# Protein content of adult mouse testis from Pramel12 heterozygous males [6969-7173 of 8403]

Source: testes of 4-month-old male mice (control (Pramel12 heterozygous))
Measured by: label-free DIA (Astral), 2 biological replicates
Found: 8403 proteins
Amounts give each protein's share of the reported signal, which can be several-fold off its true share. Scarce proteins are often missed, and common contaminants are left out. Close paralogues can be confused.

| Gene | Abundance (ppm) | Seen in |
| --- | --- | --- |
| Foxk2 | 9.4 | 2/2 |
| Srxn1 | 9.4 | 2/2 |
| Nutm1 | 9.4 | 2/2 |
| Csf1r | 9.4 | 2/2 |
| Stk35 | 9.4 | 2/2 |
| Spire2 | 9.4 | 2/2 |
| Klhl25 | 9.4 | 2/2 |
| Lmntd1 | 9.4 | 2/2 |
| Ddx24 | 9.4 | 2/2 |
| Orc5 | 9.4 | 2/2 |
| Nadsyn1 | 9.4 | 2/2 |
| Erich3 | 9.4 | 2/2 |
| Stx16 | 9.4 | 2/2 |
| Cpb2 | 9.3 | 2/2 |
| Fam120c | 9.3 | 2/2 |
| Snta1 | 9.3 | 2/2 |
| Katnip | 9.3 | 2/2 |
| Zfyve27 | 9.3 | 2/2 |
| Rnase4 | 9.3 | 2/2 |
| Gcc1 | 9.3 | 2/2 |
| Rttn | 9.3 | 2/2 |
| Ppp2r5a | 9.3 | 2/2 |
| Rab20 | 9.3 | 2/2 |
| Rgl2 | 9.3 | 2/2 |
| C9orf72 | 9.3 | 2/2 |
| Ammecr1l | 9.3 | 2/2 |
| Mapkap1 | 9.3 | 2/2 |
| Ppp1r37 | 9.3 | 2/2 |
| Pradc1 | 9.3 | 2/2 |
| Dgka | 9.3 | 2/2 |
| Incenp | 9.3 | 2/2 |
| Alms1 | 9.3 | 2/2 |
| Iqch | 9.3 | 2/2 |
| Sphkap | 9.3 | 2/2 |
| Fermt3 | 9.3 | 2/2 |
| Gpc2 | 9.2 | 2/2 |
| Fam117b | 9.2 | 2/2 |
| Ppl | 9.2 | 2/2 |
| Arhgap19 | 9.2 | 2/2 |
| Maco1 | 9.2 | 2/2 |
| Casp2 | 9.2 | 2/2 |
| Rbfa | 9.2 | 2/2 |
| Smim11 | 9.2 | 2/2 |
| Yipf6 | 9.2 | 2/2 |
| Ltbp1 | 9.2 | 2/2 |
| Slc38a7 | 9.2 | 2/2 |
| Cln5 | 9.2 | 2/2 |
| Nudt17 | 9.2 | 2/2 |
| Hopx | 9.2 | 1/2 |
| Dpep2 | 9.2 | 2/2 |
| Pgpep1 | 9.2 | 2/2 |
| Phf8 | 9.2 | 2/2 |
| Dnajb14 | 9.2 | 2/2 |
| Nfat5 | 9.1 | 2/2 |
| Dcp2 | 9.1 | 2/2 |
| Phf6 | 9.1 | 2/2 |
| Itga9 | 9.1 | 2/2 |
| Gemin6 | 9.1 | 2/2 |
| Amy1 | 9.1 | 2/2 |
| Pja1 | 9.1 | 2/2 |
| Pnpo | 9.1 | 2/2 |
| Hax1 | 9.1 | 2/2 |
| Fyb2 | 9.1 | 2/2 |
| Ppp1r13b | 9.1 | 2/2 |
| Dnajc18 | 9.1 | 2/2 |
| Rpusd2 | 9.1 | 2/2 |
| Lgalsl | 9.1 | 2/2 |
| Arl14ep | 9.1 | 2/2 |
| Hpdl | 9.1 | 2/2 |
| Herpud1 | 9.1 | 2/2 |
| Glipr2 | 9.1 | 2/2 |
| Elp5 | 9.1 | 2/2 |
| Ampd3 | 9.1 | 2/2 |
| Srbd1 | 9.1 | 2/2 |
| Cox19 | 9.1 | 2/2 |
| Kalrn | 9.1 | 2/2 |
| Cdadc1 | 9 | 2/2 |
| Inip | 9 | 2/2 |
| Specc1l | 9 | 2/2 |
| Aebp1 | 9 | 2/2 |
| Supt7l | 9 | 2/2 |
| Gusb | 9 | 2/2 |
| Mfsd3 | 9 | 2/2 |
| Kcnu1 | 9 | 2/2 |
| Znf219 | 9 | 2/2 |
| Kin | 9 | 2/2 |
| Pdzd11 | 9 | 2/2 |
| Gys1 | 9 | 2/2 |
| Prodh | 9 | 2/2 |
| Brix1 | 9 | 2/2 |
| Mbd1 | 9 | 2/2 |
| Agbl2 | 9 | 2/2 |
| Pierce1 | 9 | 2/2 |
| Dgkh | 9 | 2/2 |
| Spmip11 | 9 | 2/2 |
| Zc3hav1 | 8.9 | 2/2 |
| Kdm1b | 8.9 | 2/2 |
| Map3k7 | 8.9 | 2/2 |
| Ppic | 8.9 | 2/2 |
| Lin37 | 8.9 | 2/2 |
| Radx | 8.9 | 2/2 |
| Dhx34 | 8.9 | 2/2 |
| Tmem185a | 8.9 | 2/2 |
| Tmlhe | 8.9 | 2/2 |
| Scap | 8.9 | 2/2 |
| Gulp1 | 8.9 | 2/2 |
| Adcy9 | 8.9 | 2/2 |
| Mapk8ip3 | 8.9 | 2/2 |
| Pnma5 | 8.9 | 2/2 |
| Ube2c | 8.9 | 2/2 |
| Apod | 8.8 | 2/2 |
| Cep97 | 8.8 | 2/2 |
| CX038_MOUSE | 8.8 | 2/2 |
| Gramd1a | 8.8 | 2/2 |
| Cpeb3 | 8.8 | 2/2 |
| Ak6 | 8.8 | 2/2 |
| Dusp12 | 8.8 | 2/2 |
| Adora1 | 8.8 | 2/2 |
| Fbxo39 | 8.8 | 2/2 |
| Tmem104 | 8.8 | 2/2 |
| Snx29 | 8.8 | 2/2 |
| Cdnf | 8.8 | 2/2 |
| Elp4 | 8.8 | 2/2 |
| Dnhd1 | 8.8 | 2/2 |
| Ttc28 | 8.8 | 2/2 |
| Itgam | 8.8 | 2/2 |
| Ftl1 | 8.8 | 2/2 |
| Eaf1 | 8.7 | 2/2 |
| Sppl3 | 8.7 | 2/2 |
| Slc7a6os | 8.7 | 2/2 |
| Fchsd1 | 8.7 | 2/2 |
| Dmtn | 8.7 | 2/2 |
| Mfsd14a | 8.7 | 2/2 |
| Cnot6l | 8.7 | 2/2 |
| Eloa | 8.7 | 2/2 |
| Ptgs1 | 8.7 | 2/2 |
| Ostm1 | 8.7 | 2/2 |
| Lrrc51 | 8.7 | 2/2 |
| C1qtnf12 | 8.7 | 2/2 |
| Pdp2 | 8.7 | 2/2 |
| Dus1l | 8.7 | 2/2 |
| Rims3 | 8.7 | 2/2 |
| Lrrc8d | 8.7 | 2/2 |
| Cic | 8.7 | 2/2 |
| Dcaf10 | 8.7 | 2/2 |
| Cul7 | 8.7 | 2/2 |
| Arfip2 | 8.7 | 2/2 |
| Pik3ap1 | 8.7 | 1/2 |
| Zdhhc5 | 8.6 | 2/2 |
| Usb1 | 8.6 | 2/2 |
| Cables2 | 8.6 | 2/2 |
| Abcc10 | 8.6 | 2/2 |
| Dennd6a | 8.6 | 2/2 |
| Mrpl20 | 8.6 | 2/2 |
| Tmem260 | 8.6 | 2/2 |
| Dlec1 | 8.6 | 2/2 |
| Rbm15b | 8.6 | 2/2 |
| Top3a | 8.6 | 2/2 |
| Tmem126b | 8.6 | 2/2 |
| Lias | 8.6 | 2/2 |
| Slc12a6 | 8.6 | 2/2 |
| Sac3d1 | 8.6 | 2/2 |
| Bbof1 | 8.6 | 2/2 |
| Thbd | 8.6 | 2/2 |
| Tmem135 | 8.6 | 2/2 |
| Ifi211 | 8.6 | 2/2 |
| Pole | 8.6 | 2/2 |
| Cyp26b1 | 8.6 | 2/2 |
| Ttc7a | 8.6 | 2/2 |
| Catsper3 | 8.5 | 2/2 |
| Ccdc171 | 8.5 | 2/2 |
| Dlg3 | 8.5 | 2/2 |
| Slc6a6 | 8.5 | 2/2 |
| Amot | 8.5 | 2/2 |
| Neo1 | 8.5 | 2/2 |
| Nhej1 | 8.5 | 2/2 |
| Dolk | 8.5 | 2/2 |
| Fanca | 8.5 | 2/2 |
| Cactin | 8.5 | 2/2 |
| Adgrl1 | 8.5 | 2/2 |
| B3galnt1 | 8.5 | 2/2 |
| Cspg4 | 8.5 | 2/2 |
| Slc25a26 | 8.5 | 2/2 |
| Cfap68 | 8.5 | 2/2 |
| Tm2d3 | 8.4 | 2/2 |
| Ggta1l1 | 8.4 | 2/2 |
| Krt8 | 8.4 | 2/2 |
| Amotl1 | 8.4 | 2/2 |
| CS047_MOUSE | 8.4 | 2/2 |
| Ubtf | 8.4 | 2/2 |
| Knop1 | 8.4 | 2/2 |
| Stard6 | 8.4 | 2/2 |
| Tacc2 | 8.4 | 2/2 |
| Fam151b | 8.4 | 2/2 |
| Pcyox1l | 8.4 | 1/2 |
| Cep20 | 8.4 | 2/2 |
| Slc15a1 | 8.4 | 2/2 |
| Dyrk1b | 8.4 | 2/2 |
| Efcab7 | 8.4 | 2/2 |
| Aph1c | 8.4 | 2/2 |
| Esam | 8.4 | 2/2 |
| Ubqlnl | 8.3 | 2/2 |
| Fnbp1 | 8.3 | 2/2 |
| Tle4 | 8.3 | 2/2 |
| Rfesd | 8.3 | 2/2 |